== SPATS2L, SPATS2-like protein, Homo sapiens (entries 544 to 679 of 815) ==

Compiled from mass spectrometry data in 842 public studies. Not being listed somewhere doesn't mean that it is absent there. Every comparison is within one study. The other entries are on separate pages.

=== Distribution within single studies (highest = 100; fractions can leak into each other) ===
• ABC-1 cells 100, RERF-LC-KJ cells 8, PC-3 cells 6
• HCC1937 cells 100, HCC70 cells 88, HCC1954 cells 76, HCC1187 cells 71, down to SK-BR-3 cells 28
• HCC1937 cells 100, MDA-MB-231 cells 69, MDA-MB-468 cells 44, HCC1599 cells 35, down to HCC2157 cells 21
• hepatocytes 100, hepatic stellate cells 93, liver sinusoidal endothelial cells 66, Kupffer cells 22
• right atrium 100, left atrium 66, left ventricle 7
• induced pluripotent stem cells 100, foreskin fibroblasts 89, embryoid bodies 38
• induced pluripotent stem cells 100, HT-29 cells 65, RKO cells 43
• foreskin fibroblasts 100, embryonic stem cells 37, embryoid bodies 29
• A-498 cells 100, ACHN cells 61, Caki-2 cells 59, ECRF24 cells 33, down to Caki-1 cells 17
• TOM-1 cells cell surface 100, BV-173 cells cell surface 20, SEM cells cell surface 6, SUP-B15 cells cell surface 5
• RS4;11 cells 100, SKM-1 cells 83, SD-1 cells 55, THP-1 cells 35, down to EOL-1 cells 6
• A375 cells 100, RPMI-7951 cells 83, SK-MEL-1 cells 37, SH-4 cells 32, down to G-361 cells 22
• MHH-CALL-4 cells 100, Kasumi-10 cells 65, NALM-16 cells 55, SUP-B15 cells 45, down to Kasumi-9 cells 3
• SU.86.86 cells 100, KYSE-270 cells 18, TT cells 10
• NUGC cells 100, MKN cells 45, HFE cells 25
• fractions of trophectoderm stem cells: whole 100, nanovesicles 76, extracellular vesicles 33
• CAL-33 cells 100, SK-N-AS cells 31, HEK293T cells 12, Jurkat cells 1
• RPE1 cells 100, HCT116 cells 94, U2OS cells 84, HEK293T cells 25
• Huh7 cells 100, HuH-6 cells 92, HepG2 cells 86, Hep3B cells 81, down to PLC/PRF/5 cells 11
• LPS141 cells 100, NCI-H1975 cells 75, SK-MEL-147 cells 73, A431 cells 66, down to Jurkat cells 12
• HPAC cells 100, AsPC-1 cells 76, Panc 10.05 cells 74, SW1990 cells 73, down to PANC-1 cells 45
• HepG2 cells 100, U2OS cells 55, A549 cells 25, GAMG cells 24, down to Jurkat cells 1
• Huh7 cells 100, Huh-6 cells 91, HepG2 cells 86, Hep3B cells 81, down to PLC/PRF/5 cells 11
• astrocytes 100, GIN31 cells 57, GIN8 cells 55, GIN28 cells 40
• astrocytes membranes 100, GIN8 cells membranes 72, GIN31 cells membranes 66, GIN28 cells membranes 45
• KURAMOCHI cells 100, JHOC-5 cells 71, SK-OV-3 cells 67, ES-2 cells 61, down to OVSAHO cells 16
• MDA-MB-231 cells 100, BT-549 cells 15, MCF10A cells 6
• fractions of HEK293T cells: microsomes 100, whole 64, REEP5-positive ER membrane vesicles 51
• fractions of HEK293T cells: microsomes 100, whole 50, SEC61b-positive ER membrane vesicles 44

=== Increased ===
• human A549 cells expressing doxycycline-induced V5-tagged proteins | IFNα (500 U/ml, 16 h) vs no IFNα, in V5-EGFP expressing cells | 1.9x (n=3)
• human A549 lung epithelial cells carrying an ISG15-promoter Renilla reporter (AIR cells) | IFN-beta deltaS13 10x vs mock | 2.7x (n=3)
• human stem cell-derived lung alveolar type II epithelial cells | nsp15 K290A EndoU mutant vs wild-type SARS-CoV-2 (72 h) | 1.8x (n=3)
• human acute myeloid leukaemia cells | TGS1 knockdown vs control shRNA | 1.8x (n=3)
• primary B cells isolated from human peripheral blood and cultured | EBV infection (2 days) vs uninfected | 3.7x (n=3)
• primary B cells isolated from human peripheral blood and cultured | EBV infection (4 days) vs uninfected | 5.3x (n=3)
• primary B cells isolated from human peripheral blood and cultured | EBV infection (7 days) vs uninfected | 7.6x (n=3)
• primary B cells isolated from human peripheral blood and cultured | EBV infection (14 days) vs uninfected | 9x (n=3)
• primary B cells isolated from human peripheral blood and cultured | EBV infection (28 days) vs uninfected | 9.6x (n=3)
• primary human brain microvascular endothelial cells | paraquat (100 µM, 24 h) vs untreated | 2.9x (n=3)
• human BT-549 breast cancer cells vs human MCF-10A breast epithelial cells | BT-549 triple-negative breast cancer cells vs non-tumorigenic MCF-10A cells | 2.8x (n=9)
• primary human CD4 T cells | 100 U interferon-beta vs vehicle at time point 7 | 3.4x (n=4)
• primary human CD4 T cells | 1000 U interferon-beta vs vehicle at time point 7 | 3.5x (n=4)
• colorectal cancer patient-derived organoid cells expanded in culture | interferon gamma (600 ng/ml, 48 h) vs DMSO vehicle control | 2.1x (n=3)
• human EW-3 Ewing sarcoma cells with doxycycline-inducible EWSR1-ERG shRNA | doxycycline-induced EWSR1-ERG knockdown vs untreated | 2.3x (n=3)
• human GSC456 glioblastoma stem cells | YRDC knockdown vs control knockdown, both in high threonine medium | 1.4x (n=4)
• human HAP1 cells | IFNα2a vs untreated, in USP18 knockout | quantified only in KO + IFN (n=3)
• human HCT116 colorectal cancer cells | BRG1 knockout after 8 months vs early time point | 1.5x (n=2)
• human HEK293T cells | chronic heat stress 39 °C for 1 day vs 37 °C, wild type | 1.7x (n=3)
• human HEK293T cells | chronic heat stress 39 °C for 1 day vs 37 °C, Hsp90α knockout | 1.6x (n=3)
• human HEK293T cells | chronic heat stress 39 °C for 4 days vs 37 °C, Hsp90α knockout | 1.6x (n=3)
• human HL-60 acute myeloid leukemia cells | venetoclax-azacitidine resistant subline vs parental | 1.6x (n=4)
• human HT-29 colorectal adenocarcinoma cells | 50 µM mitragynine (24 h) vs DMSO vehicle | 1.6x (n=5)
• day-12 induced neurons derived from human H9 embryonic stem cells | FAM134A/B/C, TEX264 and CCPG1 quintuple knockout vs wild type | 1.4x (n=3)
• human induced pluripotent stem cells 201B7 vs human dermal fibroblasts HDF1388 in culture | iPSC 201B7 vs parental dermal fibroblasts | 2.7x (n=3)
• small extracellular vesicles from the supernatant of human iPSC-derived astrocytes | JC polyomavirus infection (day 14) vs mock infection | 3.6x (n=4)
• small extracellular vesicles from the supernatant of human iPSC-derived astrocytes | JC polyomavirus infection (day 21) vs mock infection | 3.3x (n=4)
• small extracellular vesicles from the supernatant of human iPSC-derived astrocytes | JC polyomavirus infection (day 28) vs mock infection | 3.2x (n=4)
• human induced pluripotent stem cells differentiated into keratinocytes in culture | day 17 of differentiation vs day 0 | 2.3x (n=5)
• human Ff-I01 iPSCs differentiated into hepatocyte-like cells in 2D culture | day 17 of differentiation vs day 0 iPSCs | 2.6x (n=2)
• human Ff-I01 iPSCs differentiated into hepatocyte-like cells in 2D culture | day 21 of differentiation vs day 0 iPSCs | 3.3x (n=3)
• human K562 cells with SNORD127 gene inactivated | PMA vs untreated, in SNORD127-inactivated cells | 2.2x (n=3)
• human K562 cells with SNORD98 gene inactivated | PMA vs untreated, in SNORD98-inactivated cells | 2.1x (n=4)
• human K562 cells with SNORD91A gene inactivated | PMA vs untreated, in SNORD91A-inactivated cells | 1.8x (n=4)
• human K562 leukemia cells | CDS2 knockout vs control sgRNA | 1.7x (n=4)
• human K562 chronic myeloid leukemia cells and their imatinib-resistant derivative ImR | imatinib-resistant ImR vs parental K562, both drug-free | 1.3x (n=4)
• immortalized human KM155C25 skeletal muscle satellite cells | differentiation day 2 (48 h) vs proliferating myoblasts (day -1) | 1.6x (n=3)
• immortalized human KM155C25 skeletal muscle satellite cells | differentiation day 3 (72 h) vs proliferating myoblasts (day -1) | 1.7x (n=3)
• immortalized human KM155C25 skeletal muscle satellite cells | differentiation day 4 (96 h) vs proliferating myoblasts (day -1) | 1.7x (n=3)
• liver tissue from patients with hepatocellular carcinoma | hepatocellular carcinoma tumor vs adjacent non-tumor tissue | 1.6x (n=124)
• human LM3 hepatocellular carcinoma cells | MALAT1 knockdown vs negative control | 1.6x (n=3)
• human LNCaP cells grown in charcoal-stripped serum medium | 10 nM R1881 vs ethanol vehicle | 1.6x (n=3)
• human MCF7 breast cancer cells | long-term estrogen-deprived (LTED) vs parental, both serum-starved and unstimulated | 1.6x (n=3)
• human MCF7 breast cancer cells | long-term estrogen-deprived (LTED) cells in their own estrogen-free medium vs parental cells in normal medium | 2.1x (n=3)
• human MCF7 breast cancer cells | long-term estrogen deprivation vs parental regular medium | 1.8x (n=3)
• human MDA-MB-231 breast cancer cells vs human MCF-10A breast epithelial cells | MDA-MB-231 triple-negative breast cancer cells vs non-tumorigenic MCF-10A cells | 18x (n=9)
• primary human myotubes differentiated in culture from skeletal muscle myoblasts in serum-free medium | IGF1 supplementation vs none, day 1 of differentiation | 1.6x (n=4)
• primary human myotubes differentiated in culture from skeletal muscle myoblasts in serum-free medium | day 10 vs day 1 of differentiation, without IGF1 | 1.7x (n=4)
• primary human nasal epithelial cells differentiated at air-liquid interface | SARS-CoV-2 infection (72 h) vs mock infection | 1.5x (n=6)
• formalin-fixed paraffin-embedded pancreas tissue from people | pancreatic ductal adenocarcinoma vs normal | 2.8x (n=9)
• human pancreatic ductal adenocarcinoma cells | sotorasib (5 days) vs DMSO | 1.6x (n=3)
• pancreatic cells differentiated in vitro from human embryonic stem cell line HUES8 | day 59 duct-like organoids vs day 13 pancreatic progenitors | 1.4x (n=3)
• patient-derived glioblastoma cell lines grown as neurospheres | CHI3L1 overexpression vs empty vector | 2.1x (n=5)
• human PC3 prostate cancer cells vs human RWPE-1 benign prostate epithelial cells | PC3 prostate cancer cells vs benign RWPE-1 cells, both in MEM | 2x (n=3)
• human RD embryonal rhabdomyosarcoma cells | STAU1 knockdown vs control | 1.8x (n=3)
• human RD-ES Ewing sarcoma cells with doxycycline-inducible EWSR1-FLI1 shRNA | doxycycline-induced EWSR1-FLI1 knockdown vs untreated | 1.6x (n=3)
• primary human retinal endothelial cells | miR-143 mimic vs scrambled control miRNA | 2.1x (n=4)
• human induced pluripotent stem cell-derived retinal pigment epithelium monolayers | 12 h after enzymatic dissociation vs undissociated monolayer | 1.5x (n=3)
• human induced pluripotent stem cell-derived retinal pigment epithelium monolayers | 48 h after enzymatic dissociation vs undissociated monolayer | 2.2x (n=3)
• in vitro differentiated human SGBS adipocytes | 10 µM TBBPA vs DMSO (4 days) | 1.6x (n=4)
• in vitro differentiated human SGBS adipocytes | 10 µM TCBPA vs DMSO (4 days) | 1.6x (n=4)
• in vitro differentiated human SGBS adipocytes | 10 µM TCBPA vs DMSO (8 days) | 2x (n=4)
• human SH-SY5Y neuroblastoma cells | differentiated vs undifferentiated, wild type | 2.9x (n=3)
• human SH-SY5Y neuroblastoma cells | heterozygous USP7 knockout vs wild type, undifferentiated | 2.6x (n=3)
• human SH-SY5Y neuroblastoma cells | FT671 vs DMSO, undifferentiated | 4x (n=3)
• human SH-SY5Y neuroblastoma cells | retinoic acid in 10% FBS for 6 days vs undifferentiated | 1.6x (n=3)
• human SH-SY5Y neuroblastoma cells | retinoic acid then retinoic acid plus TPA in 10% FBS for 6 days vs undifferentiated | 2.4x (n=3)
• human SH-SY5Y neuroblastoma cells | retinoic acid then retinoic acid plus TPA in 3% FBS for 6 days vs undifferentiated | 2.2x (n=3)
• human SK-N-BE2 neuroblastoma cells | VZV infection (48 h) vs uninfected | 1.7x (n=12)
• human SKOV3-IP1 ovarian cancer cells | 500 nM decitabine vs untreated | 1.7x (n=3)
• human THP-1 monocytic cells | interferon alpha (10 ng/mL, 16 h) vs untreated | 1.5x (n=3)
• human WERI-RB1 retinoblastoma cells | etoposide-resistant WERI-ETOR vs parental WERI-RB1 | 2.3x (n=5)

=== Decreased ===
• human 1BR3-hTERT immortalized fibroblasts | 6 Gy irradiation (48 h) vs untreated, in PBRM1 knockout cells | 1.7x (n=2)
• human 22Rv1 prostate cancer cells vs human RWPE-1 benign prostate epithelial cells | 22Rv1 prostate cancer cells vs benign RWPE-1 cells, both in MEM | 2.2x (n=3)
• human A375 melanoma cells | auranofin vs untreated control | 1.6x (n=3)
• human A375 melanoma cells | vemurafenib (24 h) vs untreated | 1.7x (n=3)
• human A375 melanoma cells | CR-1-31-B (10 nM, 36 h) vs DMSO | 1.9x (n=4)
• BRAF-inhibitor-resistant human A375R melanoma cells selected with PLX4032 vs human A375 melanoma cells | BRAF-inhibitor-resistant A375R vs parental A375, both DMSO-treated | 2.9x (n=4)
• primary human brain astrocytes cultured from healthy cortical tissue | HIV-1 and SARS-CoV-2 co-infection vs mock | 1.4x (n=3)
• brain organoids derived from human induced pluripotent stem cells | prototypic OROV BeAn infection vs mock | 5.5x (n=3)
• brain organoids derived from human induced pluripotent stem cells | novel reassortant OROV infection vs mock | 4.5x (n=3)
• human Caki-1 clear cell renal carcinoma cells | ERRα shRNA knockdown vs control shRNA | 1.7x (n=3)
• human cerebral organoids derived from stem cells | day 43 vs day 0 of differentiation | 1.7x (n=4)
• human cerebral organoids derived from stem cells | day 120 vs day 0 of differentiation | 2x (n=4)
• 10-week cortical organoids differentiated from human induced pluripotent stem cells vs human induced pluripotent stem cells (UCLiOO017-A-1 line) | cortical organoids (IDMA medium) vs undifferentiated iPSCs | 20x (n=3)
• human neural stem cells differentiated in culture for 14 days vs human neural stem cells in culture | 14 days of differentiation (PBS) vs undifferentiated | 2.8x (n=3)
• human neocortex-derived neuroepithelial stem cell cultures | 60 days of differentiation vs undifferentiated stem cells | 2.3x (n=3)
• embryoid bodies differentiated from human hi12 iPSCs vs human hi12 induced pluripotent stem cells | embryoid bodies vs iPSCs | 2.7x (n=3)
• embryoid bodies differentiated from human H9 embryonic stem cells vs human H9 embryonic stem cells | embryoid body differentiation vs undifferentiated stem cells | 1.3x (n=3)
• human gingival fibroblasts cultured in vitro | HSV-1 infection 36 h vs 0 h | 1.6x (n=3)
• human gingival fibroblasts cultured in vitro | HSV-1 infection 48 h vs 0 h | 1.7x (n=3)
• human gingival fibroblasts cultured in vitro | HSV-1 infection 72 h vs 0 h | 1.5x (n=3)
• patient-derived GNS166 glioma stem cells cultured as adherent neural stem cell cultures | 5 µM FRB44 vs untreated | 2.1x (n=4)
• patient-derived GNS166 glioma stem cells cultured as adherent neural stem cell cultures | 5 µM FRB56 vs untreated | 2.6x (n=4)
• human HaCaT keratinocyte cell line | UVA irradiation (24 h) vs unirradiated | 2.1x (n=5)
• human HEK293 wild-type cells | hypoxia (1% O2, 1 week) vs normoxia (21% O2) | 1.6x (n=3)
• CD34-positive hematopoietic stem cells from mobilized peripheral blood of healthy donors, expanded in vitro | 14 days on 2D polystyrene vs day 0 | 2.2x (n=4)
• human HFFF-TERT telomerase-immortalised foreskin fibroblasts | MVA infection (12 h) vs mock-infected | 1.3x (n=2)
• human HFFF-TERT telomerase-immortalised foreskin fibroblasts | MVA infection (18 h) vs mock-infected | 1.5x (n=2)
• human HFFF-TERT telomerase-immortalised foreskin fibroblasts | MVA infection with cytosine arabinoside (18 h) vs mock-infected | 1.5x (n=2)
• human HT29 colorectal cancer cells | PHD2 and GSTP1 double knockout vs control | 1.7x (n=3)
• human hTERT RPE-1 retinal pigment epithelial cells | ionizing radiation-induced senescence vs proliferating cells | 1.6x (n=4)
• human Huh7 cells | 10 µM DUBTAC A1 (48 h) vs DMSO | 1.6x (n=3)
• human hiPSC-derived Ngn2-induced neurons vs human hiPSCs | Ngn2-induced neurons (18 days) vs hiPSCs | 3.3x (n=2)
• H9 human embryonic stem cells differentiating into induced neurons by NGN2 induction | day 1 vs day 0 of neuronal differentiation | 1.9x (n=2)
• H9 human embryonic stem cells differentiating into induced neurons by NGN2 induction | day 2 vs day 0 of neuronal differentiation | 2.8x (n=2)
• H9 human embryonic stem cells differentiating into induced neurons by NGN2 induction | day 4 vs day 0 of neuronal differentiation | 3x (n=2)